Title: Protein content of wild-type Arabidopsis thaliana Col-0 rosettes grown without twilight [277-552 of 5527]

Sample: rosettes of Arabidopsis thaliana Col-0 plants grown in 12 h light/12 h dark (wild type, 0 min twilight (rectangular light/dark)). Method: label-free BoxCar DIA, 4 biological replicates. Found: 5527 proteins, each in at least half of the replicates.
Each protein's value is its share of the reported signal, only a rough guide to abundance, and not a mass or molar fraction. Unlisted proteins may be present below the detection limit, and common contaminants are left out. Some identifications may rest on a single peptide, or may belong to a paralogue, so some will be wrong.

RPS23B (Small ribosomal subunit protein uS12y) [P49201]: 460 ppm; CRT1 (Calreticulin-1) [O04151]: 460 ppm; RPL15 (Large ribosomal subunit protein uL15c) [P25873]: 460 ppm; RPL6C (Large ribosomal subunit protein eL6x) [Q9C9C5]: 460 ppm; NIT1 (Nitrilase 1) [P32961]: 460 ppm; At3g17020 (Adenine nucleotide alpha hydrolases-like superfamily protein) [AT3G17020]: 460 ppm; At5g38660 (acclimation of photosynthesis to environment) [AT5G38660]: 450 ppm; ASP5 (Aspartate aminotransferase, chloroplastic) [P46248]: 450 ppm; NDPK2 (Nucleoside diphosphate kinase II, chloroplastic) [O64903]: 450 ppm; rps15 (Small ribosomal subunit protein uS15c) [P56805]: 450 ppm; GDPDL1 (Glycerophosphodiester phosphodiesterase GDPDL1) [Q7Y208]: 450 ppm; APT3 (Adenine phosphoribosyltransferase 3) [Q9SUW2]: 440 ppm; PER12 (Peroxidase 12) [Q96520]: 440 ppm; MOD1 (Enoyl-[acyl-carrier-protein] reductase [NADH], chloroplastic) [Q9SLA8]: 440 ppm; ELF5A-2 (Eukaryotic translation initiation factor 5A-2) [Q93VP3]: 440 ppm; GSTU20 (Glutathione S-transferase U20) [Q8L7C9]: 440 ppm; DIT1 (Dicarboxylate transporter 1, chloroplastic) [Q9LXV3]: 440 ppm; CICDH (Cytosolic isocitrate dehydrogenase [NADP]) [Q9SRZ6]: 440 ppm; RPL21 (Large ribosomal subunit protein bL21c) [P51412]: 440 ppm; PATL2 (Patellin-2) [Q56ZI2]: 440 ppm; RPL15A/RPL15B (Large ribosomal subunit protein eL15z) [O23515]: 440 ppm; HEME2 (Uroporphyrinogen decarboxylase 2, chloroplastic) [O22886]: 430 ppm; CPX1 (Coproporphyrinogen-III oxidase 1, chloroplastic) [Q9LR75]: 430 ppm; CHLP (Geranylgeranyl diphosphate reductase, chloroplastic) [Q9CA67]: 430 ppm.
RPS11A (Small ribosomal subunit protein uS17z) [P16181]: 430 ppm; GLYK (D-glycerate 3-kinase, chloroplastic) [Q944I4]: 430 ppm; MPH1 (Protein MAINTENANCE OF PSII UNDER HIGH LIGHT 1) [Q9FL44]: 430 ppm; OASB (Cysteine synthase, chloroplastic/chromoplastic) [P47999]: 420 ppm; ADG2 (Glucose-1-phosphate adenylyltransferase large subunit 1, chloroplastic) [P55229]: 420 ppm; RPS30A (Small ribosomal subunit protein eS30z/eS30y/eS30x) [P49689]: 420 ppm; At3g15360 (Thioredoxin M4, chloroplastic) [Q9SEU6]: 410 ppm; At1g09640 (Probable elongation factor 1-gamma 1) [O04487]: 410 ppm; CDSP32 (Thioredoxin-like protein CDSP32, chloroplastic) [Q9SGS4]: 410 ppm; RPS5A (Small ribosomal subunit protein uS7z) [Q9ZUT9]: 410 ppm; APS3 (ATP-sulfurylase 3, chloroplastic) [O23324]: 410 ppm; RPS28C (Small ribosomal subunit protein eS28x) [P34789]: 410 ppm; HSP90-7 (Endoplasmin homolog) [Q9STX5]: 410 ppm; VHA-C (V-type proton ATPase subunit C) [Q9SDS7]: 410 ppm; PGMP (Phosphoglucomutase, chloroplastic) [Q9SCY0]: 410 ppm; PPC2 (Phosphoenolpyruvate carboxylase 2) [Q5GM68]: 400 ppm; PORC (Protochlorophyllide reductase C, chloroplastic) [O48741]: 400 ppm; At1g62780 (dimethylallyl%2C adenosine tRNA methylthiotransferase) [AT1G62780]: 400 ppm; CPN10-2 (10 kDa chaperonin 2, chloroplastic) [O80504]: 400 ppm; PHB3 (Prohibitin-3, mitochondrial) [O04331]: 400 ppm; GRF6 (14-3-3-like protein G-BOX factor 14 lambda) [P48349]: 400 ppm; RPS19A (Small ribosomal subunit protein eS19z) [Q9SGA6]: 390 ppm; CYP38 (Peptidyl-prolyl cis-trans isomerase CYP38, chloroplastic) [Q9SSA5]: 390 ppm; YCF54 (Protein YCF54, chloroplastic) [Q9LVM3]: 390 ppm.
At4g23670 (Polyketide cyclase/dehydrase and lipid transport superfamily protein) [AT4G23670]: 390 ppm; RPL18 (Large ribosomal subunit protein uL18c) [Q9SX68]: 380 ppm; CBBY (CBBY-like protein) [Q94K71]: 380 ppm; RPL27B (Large ribosomal subunit protein eL27y) [Q8LCL3]: 380 ppm; At3g47520 (Malate dehydrogenase, chloroplastic) [Q9SN86]: 380 ppm; TL17 (Thylakoid lumenal 17.4 kDa protein, chloroplastic) [P81760]: 370 ppm; RPL22C (Large ribosomal subunit protein eL22y) [Q9FE58]: 370 ppm; rps2 (Small ribosomal subunit protein uS2c) [P56797]: 370 ppm; At1g24360 (3-oxoacyl-[acyl-carrier-protein] reductase, chloroplastic) [P33207]: 370 ppm; GSTF10 (Glutathione S-transferase F10) [P42761]: 370 ppm; At1g71500 (Rieske (2Fe-2S) domain-containing protein) [AT1G71500]: 370 ppm; RPL31 (Large ribosomal subunit protein bL31c) [Q9FWS4]: 360 ppm; BTF3 (Basic transcription factor 3) [Q9SMW7]: 360 ppm; PGR5 (Protein PROTON GRADIENT REGULATION 5, chloroplastic) [Q9SL05]: 360 ppm; THI1 (Thiamine thiazole synthase, chloroplastic) [Q38814]: 360 ppm; FKBP16-3 (Peptidyl-prolyl cis-trans isomerase FKBP16-3, chloroplastic) [O22870]: 360 ppm; At3g54400 (Eukaryotic aspartyl protease family protein) [AT3G54400]: 360 ppm; CAS (Calcium sensing receptor, chloroplastic) [Q9FN48]: 360 ppm; REC3 (Protein REDUCED CHLOROPLAST COVERAGE 3) [F4HZK4]: 360 ppm; RPS9 (Small ribosomal subunit protein uS9c) [Q9XJ27]: 360 ppm; CLPP5 (ATP-dependent Clp protease proteolytic subunit 5, chloroplastic) [Q9S834]: 360 ppm; RPL36C (Large ribosomal subunit protein eL36x) [Q9LZ57]: 360 ppm; MDAR5 (Monodehydroascorbate reductase, chloroplastic/mitochondrial) [P92947]: 360 ppm; P23-1 (Co-chaperone protein p23-1) [Q8L7U4]: 350 ppm.
VDAC3 (Mitochondrial outer membrane protein porin 3) [Q9SMX3]: 350 ppm; RPS12A (Small ribosomal subunit protein eS12z) [Q9S9P1]: 350 ppm; SHM4 (Serine hydroxymethyltransferase 4) [O23254]: 350 ppm; MDAR1 (Monodehydroascorbate reductase 1, peroxisomal) [Q9LFA3]: 350 ppm; PETs (Polyprotein of EF-Ts, chloroplastic) [Q9SZD6]: 350 ppm; ENODL2 (Early nodulin-like protein 2) [Q9T076]: 350 ppm; SWEETIE (Protein SWEETIE) [F4HRS2]: 350 ppm; FFC (Signal recognition particle subunit SRP54, chloroplastic) [P37107]: 350 ppm; PCAP1 (Plasma membrane-associated cation-binding protein 1) [Q96262]: 350 ppm; VTE3 (2-methyl-6-phytyl-1,4-hydroquinone methyltransferase, chloroplastic) [Q9LY74]: 350 ppm; PIP2-7 (Aquaporin PIP2-7) [P93004]: 350 ppm; XTH4 (Xyloglucan endotransglucosylase/hydrolase protein 4) [Q39099]: 340 ppm; GDH3 (Glycine cleavage system H protein 3, mitochondrial) [Q9LQL0]: 340 ppm; AT1G03230.1 (Eukaryotic aspartyl protease family protein): 340 ppm; AAC3 (ADP,ATP carrier protein 3, mitochondrial) [O49447]: 340 ppm; At5g28840 (GDP-mannose 3,5-epimerase) [Q93VR3]: 340 ppm; RPS31 (Small ribosomal subunit protein bTHXc) [O80439]: 340 ppm; RPS17 (Small ribosomal subunit protein uS17c) [P16180]: 340 ppm; AT5G17710.1 (Co-chaperone GrpE family protein): 340 ppm; AOR (NADPH-dependent alkenal/one oxidoreductase, chloroplastic) [Q9ZUC1]: 340 ppm; RPN8A (26S proteasome non-ATPase regulatory subunit 7 homolog A) [O24412]: 330 ppm; RPL37AC (Large ribosomal subunit protein eL43y) [Q8RXU5]: 330 ppm; RPL26A (Large ribosomal subunit protein uL24z) [P51414]: 330 ppm; CYP74A (Allene oxide synthase, chloroplastic) [Q96242]: 330 ppm.
GRF1 (14-3-3-like protein GF14 chi) [P42643]: 330 ppm; ADK1 (Adenosine kinase 1) [Q9SF85]: 330 ppm; RPL10 (Large ribosomal subunit protein uL10c) [Q9FY50]: 330 ppm; At3g47070 (thylakoid soluble phosphoprotein) [AT3G47070]: 320 ppm; DTC (Mitochondrial dicarboxylate/tricarboxylate transporter DTC) [Q9C5M0]: 320 ppm; RPS10B (Small ribosomal subunit protein eS10y) [Q9FFS8]: 320 ppm; At5g58330 (Malate dehydrogenase [NADP], chloroplastic) [Q8H1E2]: 320 ppm; RPL10A (Large ribosomal subunit protein uL16z) [Q93VT9]: 320 ppm; REC1 (Protein REDUCED CHLOROPLAST COVERAGE 1) [F4HS99]: 320 ppm; UGP2 (UTP--glucose-1-phosphate uridylyltransferase 2) [Q9M9P3]: 320 ppm; LPD1 (Dihydrolipoyl dehydrogenase 1, mitochondrial) [Q9M5K3]: 320 ppm; VHA-B3 (V-type proton ATPase subunit B3) [Q8W4E2]: 320 ppm; RPP2B (Large ribosomal subunit protein P2y) [Q9SLF7]: 320 ppm; RPS24B (Small ribosomal subunit protein eS24y) [Q8LC83]: 320 ppm; RACK1B (Small ribosomal subunit protein RACK1y) [Q9C4Z6]: 310 ppm; AT2G34430.1 (light-harvesting chlorophyll-protein complex II subunit B1): 310 ppm; CURT1A (Protein CURVATURE THYLAKOID 1A, chloroplastic) [O04616]: 310 ppm; AT1G15140.1 (FAD/NAD(P)-binding oxidoreductase): 310 ppm; CYP19-1 (Peptidyl-prolyl cis-trans isomerase CYP19-1) [Q38900]: 310 ppm; GRF3 (14-3-3-like protein GF14 psi) [P42644]: 310 ppm; CLPR3 (ATP-dependent Clp protease proteolytic subunit-related protein 3, chloroplastic) [Q8L770]: 310 ppm; MS2 (5-methyltetrahydropteroyltriglutamate--homocysteine methyltransferase 2) [Q9SRV5]: 310 ppm; TUBB5 (Tubulin beta-5 chain) [P29513]: 310 ppm; RD21A (Cysteine proteinase RD21A) [P43297]: 310 ppm.
RPL4A (Large ribosomal subunit protein uL4z) [Q9SF40]: 310 ppm; VHA-E1 (V-type proton ATPase subunit E1) [Q39258]: 310 ppm; At5g11420 (BIIDXI-like protein At5g11420) [Q9LYE7]: 310 ppm; RPL18AB (Large ribosomal subunit protein eL20y) [P51418]: 300 ppm; TIG (Trigger factor-like protein TIG, Chloroplastic) [Q8S9L5]: 300 ppm; FKBP13 (Peptidyl-prolyl cis-trans isomerase FKBP13, chloroplastic) [Q9SCY2]: 300 ppm; PDIL2-1 (Protein disulfide-isomerase like 2-1) [O22263]: 300 ppm; GLL23 (Inactive GDSL esterase/lipase-like protein 23) [Q8W4H8]: 300 ppm; CYSC1 (Bifunctional L-3-cyanoalanine synthase/cysteine synthase C1, mitochondrial) [Q9S757]: 300 ppm; AT5G14910 (Heavy metal transport/detoxification superfamily protein): 300 ppm; GLYR1 (Glyoxylate/succinic semialdehyde reductase 1) [Q9LSV0]: 300 ppm; VDAC1 (Mitochondrial outer membrane protein porin 1) [Q9SRH5]: 300 ppm; PATL1 (Patellin-1) [Q56WK6]: 300 ppm; At3g62530 (ARM repeat superfamily protein) [AT3G62530]: 300 ppm; accD (Acetyl-coenzyme A carboxylase carboxyl transferase subunit beta, chloroplastic) [P56765]: 300 ppm; RAN1 (GTP-binding nuclear protein Ran-1) [P41916]: 300 ppm; FIB2 (rRNA 2'-O-methyltransferase fibrillarin 2) [Q94AH9]: 300 ppm; At3g52300 (ATP synthase subunit d, mitochondrial) [Q9FT52]: 290 ppm; ATPC (ATP synthase subunit gamma, mitochondrial) [Q96250]: 290 ppm; psbH (Photosystem II reaction center protein H) [P56780]: 280 ppm; AT5G11200 (DEAD/DEAH box RNA helicase family protein): 280 ppm; CYFBP (Fructose-1,6-bisphosphatase, cytosolic) [Q9MA79]: 280 ppm; CHLM (Magnesium protoporphyrin IX methyltransferase, chloroplastic) [Q9SW18]: 280 ppm; RABG3C (Ras-related protein RABG3c) [Q9LW76]: 280 ppm.
MLP423 (MLP-like protein 423) [Q93VR4]: 280 ppm; At1g29670 (GDSL esterase/lipase At1g29670) [Q9C7N4]: 280 ppm; RPL12B (Large ribosomal subunit protein uL11y) [Q9LFH5]: 280 ppm; AXS2 (UDP-D-apiose/UDP-D-xylose synthase 2) [Q9SGE0]: 280 ppm; PRF2 (Profilin-2) [Q42418]: 280 ppm; AT1G33590 (Leucine-rich repeat (LRR) family protein): 280 ppm; CDC48A (Cell division control protein 48 homolog A) [P54609]: 280 ppm; RPL30B (Large ribosomal subunit protein eL30y) [Q8VZ19]: 280 ppm; NSF (Vesicle-fusing ATPase) [Q9M0Y8]: 270 ppm; RPL17 (Large ribosomal subunit protein bL17c) [Q9M385]: 270 ppm; PSAE2 (Photosystem I reaction center subunit IV B, chloroplastic) [Q9S714]: 270 ppm; AHA1 (ATPase 1, plasma membrane-type) [P20649]: 270 ppm; LECRK58 (Putative L-type lectin-domain containing receptor kinase V.8) [Q9M1Z9]: 270 ppm; OEP161 (Outer envelope pore protein 16-1, chloroplastic) [Q9ZV24]: 270 ppm; MTHFR1 (Methylenetetrahydrofolate reductase (NADH) 1) [Q9SE60]: 270 ppm; rpl23-A (Large ribosomal subunit protein uL23cz/uL23cy) [P61845]: 270 ppm; At3g08740 (elongation factor P (EF-P) family protein) [AT3G08740]: 270 ppm; ALDH11A3 (NADP-dependent glyceraldehyde-3-phosphate dehydrogenase) [Q1WIQ6]: 270 ppm; CYSD1 (Bifunctional L-3-cyanoalanine synthase/cysteine synthase D1) [Q9S6Z7]: 270 ppm; BCA4 (Beta carbonic anhydrase 4) [Q94CE4]: 270 ppm; EMB3003 (Dihydrolipoyllysine-residue acetyltransferase component 5 of pyruvate dehydrogenase complex, chloroplastic) [Q9C8P0]: 270 ppm; APS1 (ATP sulfurylase 1, chloroplastic) [Q9LIK9]: 270 ppm; RPL13AB (Large ribosomal subunit protein uL13y) [Q9LRX8]: 260 ppm; RPT4B (26S proteasome regulatory subunit S10B homolog B) [Q9MAK9]: 260 ppm.
At2g22230 (Thioesterase superfamily protein) [AT2G22230]: 260 ppm; At3g26450 (Polyketide cyclase/dehydrase and lipid transport superfamily protein) [AT3G26450]: 260 ppm; ndhH (NAD(P)H-quinone oxidoreductase subunit H, chloroplastic) [P56753]: 260 ppm; CARB (Carbamoyl phosphate synthase arginine-specific large chain, chloroplastic) [Q42601]: 260 ppm; RPL14A (Large ribosomal subunit protein eL14z) [Q9SIM4]: 260 ppm; RPS7A (Small ribosomal subunit protein eS7z) [Q9C514]: 260 ppm; RPS17A (Small ribosomal subunit protein eS17z) [P49205]: 260 ppm; At3g62400 (Cytochrome c oxidase subunit 5C-2) [Q9LZQ0]: 260 ppm; PED1 (3-ketoacyl-CoA thiolase 2, peroxisomal) [Q56WD9]: 260 ppm; At2g25590 (Plant Tudor-like protein) [AT2G25590]: 260 ppm; RPN3A (26S proteasome non-ATPase regulatory subunit 3 homolog A) [Q9LNU4]: 260 ppm; DHAR1 (Glutathione S-transferase DHAR1, mitochondrial) [Q9FWR4]: 260 ppm; RPL24 (Large ribosomal subunit protein uL24c) [P92959]: 260 ppm; FAD6 (Omega-6 fatty acid desaturase, chloroplastic) [P46312]: 250 ppm; WIN1 (Acetylornithine aminotransferase, chloroplastic/mitochondrial) [Q9M8M7]: 250 ppm; AT4G22513 (Bifunctional inhibitor/lipid-transfer protein/seed storage 2S albumin superfamily protein): 250 ppm; PNSB1 (Photosynthetic NDH subunit of subcomplex B 1, chloroplastic) [Q9S9N6]: 250 ppm; At1g57720 (Probable elongation factor 1-gamma 2) [Q9FVT2]: 250 ppm; PSAO (Photosystem I subunit O) [Q949Q5]: 250 ppm; COR47 (Dehydrin COR47) [P31168]: 250 ppm; RPL6A (Large ribosomal subunit protein eL6z) [Q9FZ76]: 250 ppm; PPD6 (PsbP domain-containing protein 6, chloroplastic) [Q9LXX5]: 250 ppm; QCR7-1 (Cytochrome b-c1 complex subunit 7-1, mitochondrial) [Q9SUU5]: 250 ppm; PRXIIB (Peroxiredoxin-2B) [Q9XEX2]: 250 ppm.
AT1G35490 (bZIP family transcription factor): 250 ppm; RPL13AA (Large ribosomal subunit protein uL13z) [Q9SFU1]: 250 ppm; RPS5B (Small ribosomal subunit protein uS7y) [P51427]: 250 ppm; ABCG36 (ABC transporter G family member 36) [Q9XIE2]: 250 ppm; At1g73230 (Nascent polypeptide-associated complex subunit beta) [Q9CAT7]: 240 ppm; RER4 (Protein RETICULATA-RELATED 4, chloroplastic) [Q94CJ5]: 240 ppm; FOLD2 (Bifunctional protein FolD 2) [Q9LHH7]: 240 ppm; At1g23190 (Probable phosphoglucomutase, cytoplasmic 1) [O49299]: 240 ppm; UGP1 (UTP--glucose-1-phosphate uridylyltransferase 1) [P57751]: 240 ppm; RPL19A (Large ribosomal subunit protein eL19x) [Q9SRX2]: 240 ppm; petG (Cytochrome b6-f complex subunit 5) [P56775]: 240 ppm; GLX1 (Lactoylglutathione lyase GLX1) [O65398]: 240 ppm; CURT1C (Protein CURVATURE THYLAKOID 1C, chloroplastic) [Q9M812]: 240 ppm; GLDP2 (Glycine dehydrogenase (decarboxylating) 2, mitochondrial) [O80988]: 240 ppm; CAD9 (Probable cinnamyl alcohol dehydrogenase 9) [P42734]: 240 ppm; HEME1 (Uroporphyrinogen decarboxylase 1, chloroplastic) [Q93ZB6]: 240 ppm; AT4G01870 (tolB protein-like protein): 240 ppm; UBC28/UBC11/UBC9/… (Ubiquitin-conjugating enzyme E2 28) [Q94F47]: 240 ppm; At1g29880 (Glycine--tRNA ligase, mitochondrial 1) [O23627]: 240 ppm; At1g03680 (Thioredoxin M1, chloroplastic) [O48737]: 240 ppm; At5g02240 (Uncharacterized protein At5g02240) [Q94EG6]: 240 ppm; HAM1 (Histone acetyltransferase of the MYST family 1) [Q9FLF7]: 240 ppm; ISPG (4-hydroxy-3-methylbut-2-en-1-yl diphosphate synthase (ferredoxin), chloroplastic) [F4K0E8]: 240 ppm; PAP13 (Probable plastid-lipid-associated protein 13, chloroplastic) [Q8S9M1]: 240 ppm.
At2g35410 (RNA-binding (RRM/RBD/RNP motifs) family protein) [AT2G35410]: 240 ppm; GRF10 (14-3-3-like protein GF14 epsilon) [P48347]: 240 ppm; RPL14B (Large ribosomal subunit protein eL14y) [Q9T043]: 230 ppm; PAP8 (Probable plastid-lipid-associated protein 8, chloroplastic) [Q941D3]: 230 ppm; VIPP1 (Membrane-associated protein VIPP1, chloroplastic) [O80796]: 230 ppm; PAB (Protein IN CHLOROPLAST ATPASE BIOGENESIS, chloroplastic) [Q94JY0]: 230 ppm; LAP1 (Leucine aminopeptidase 1) [P30184]: 230 ppm; RPL29 (Large ribosomal subunit protein uL29c) [Q9FJP3]: 230 ppm; At1g29660 (GDSL esterase/lipase At1g29660) [Q9C7N5]: 230 ppm; At2g21870 (Probable ATP synthase 24 kDa subunit, mitochondrial) [Q9SJ12]: 230 ppm; RPS13 (Small ribosomal subunit protein uS13c) [P42732]: 230 ppm; DHAD (Dihydroxy-acid dehydratase, chloroplastic) [Q9LIR4]: 230 ppm; FTSZ2-2 (Cell division protein FtsZ homolog 2-2, chloroplastic) [Q9LXJ0]: 230 ppm; AIR12 (Auxin-induced in root cultures protein 12) [Q94BT2]: 230 ppm; DVR (Divinyl chlorophyllide a 8-vinyl-reductase, chloroplastic) [Q1H537]: 230 ppm; PRF1 (Profilin-1) [Q42449]: 230 ppm; At1g78830 (EP1-like glycoprotein 2) [Q9ZVA2]: 230 ppm; atpI (ATP synthase subunit a, chloroplastic) [P56758]: 230 ppm; PPI1 (Proton pump-interactor 1) [O23144]: 230 ppm; APX3 (L-ascorbate peroxidase 3) [Q42564]: 230 ppm; PIP1-3 (Aquaporin PIP1-3) [Q08733]: 230 ppm; UGD2 (UDP-glucose 6-dehydrogenase 2) [Q9LIA8]: 230 ppm; ML3 (MD-2-related lipid-recognition protein 3) [Q9FF98]: 220 ppm; PGRL1A (PGR5-like protein 1A, chloroplastic) [Q8H112]: 220 ppm.
At1g08880/At1g54690 (Probable histone H2AXa) [O04848]: 220 ppm; ADH2 (Alcohol dehydrogenase class-3) [Q96533]: 220 ppm; GRF9 (14-3-3-like protein GF14 mu) [Q96299]: 220 ppm; IMDH1 (3-isopropylmalate dehydrogenase 1, chloroplastic) [Q9FMT1]: 220 ppm; HSP70-3 (Heat shock 70 kDa protein 3) [O65719]: 220 ppm; PGM2 (Probable 2,3-bisphosphoglycerate-independent phosphoglycerate mutase 2) [Q9M9K1]: 220 ppm; SAM2 (S-adenosylmethionine synthase 2) [P17562]: 220 ppm; RPS7C (Small ribosomal subunit protein eS7x) [Q8LD03]: 220 ppm; RBG7 (Glycine-rich RNA-binding protein 7) [Q03250]: 220 ppm; GSTL3 (Glutathione S-transferase L3) [Q9LZ06]: 220 ppm; At1g52510 (alpha/beta-Hydrolases superfamily protein) [AT1G52510]: 220 ppm; GSTF8 (Glutathione S-transferase F8, chloroplastic) [Q96266]: 220 ppm; SBP2 (Selenium-binding protein 2) [Q93WN0]: 220 ppm; AGP31 (Non-classical arabinogalactan protein 31) [Q9FZA2]: 220 ppm; DHAR3 (Glutathione S-transferase DHAR3, chloroplastic) [Q8LE52]: 220 ppm; RPL32B (Large ribosomal subunit protein eL32y) [Q9FHG2]: 220 ppm; rps18 (Small ribosomal subunit protein bS18c) [P56807]: 220 ppm; HSP70-14 (Heat shock 70 kDa protein 14) [Q9S7C0]: 220 ppm; APXS (L-ascorbate peroxidase S, chloroplastic/mitochondrial) [Q42592]: 220 ppm; TIF3F1 (Eukaryotic translation initiation factor 3 subunit F) [O04202]: 220 ppm; RHM1 (Trifunctional UDP-glucose 4,6-dehydratase/UDP-4-keto-6-deoxy-D-glucose 3,5-epimerase/UDP-4-keto-L-rhamnose-reductase RHM1) [Q9SYM5]: 220 ppm; PSBR (Photosystem II 10 kDa polypeptide, chloroplastic) [P27202]: 210 ppm; RGGC (RGG repeats nuclear RNA binding protein C) [Q9LVT8]: 210 ppm; HEMB1 (Delta-aminolevulinic acid dehydratase 1, chloroplastic) [Q9SFH9]: 210 ppm.
ALDH2C4 (Aldehyde dehydrogenase family 2 member C4) [Q56YU0]: 210 ppm; BOU (Mitochondrial carnitine/acylcarnitine carrier-like protein) [Q93XM7]: 210 ppm; DRT112 (Plastocyanin major isoform, chloroplastic) [P42699]: 210 ppm; At1g04420 (NAD(P)-linked oxidoreductase superfamily protein) [AT1G04420]: 210 ppm; SSU1 (3-isopropylmalate dehydratase small subunit 1) [Q9ZW85]: 210 ppm; RPL10AA (Large ribosomal subunit protein uL1z) [Q8VZB9]: 210 ppm; At4g17560 (Large ribosomal subunit protein bL19cz) [Q8W463]: 210 ppm; RPS10 (Small ribosomal subunit protein uS10c) [Q9LK61]: 210 ppm; GSTU5 (Glutathione S-transferase U5) [P46421]: 210 ppm; At5g27470 (Serine--tRNA ligase, cytoplasmic) [Q39230]: 210 ppm; RPL24A (Large ribosomal subunit protein eL24z) [Q42347]: 210 ppm; S-ACP-DES1 (Stearoyl-[acyl-carrier-protein] 9-desaturase 1, chloroplastic) [Q9LF04]: 210 ppm.